Streptomyces coelicolor Reductase (SCO1201)

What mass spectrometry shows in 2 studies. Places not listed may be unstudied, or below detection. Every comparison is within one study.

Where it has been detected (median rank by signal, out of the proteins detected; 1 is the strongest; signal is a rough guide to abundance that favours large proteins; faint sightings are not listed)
  cultured cells | no. 1200 of 1800 (1 study)

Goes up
  strain 2H1I vs wild type — Streptomyces coelicolor colonies grown on SFM agar — 2x (n=3)
  strain 9H1A vs wild type — Streptomyces coelicolor colonies grown on SFM agar — 2.7x (n=3)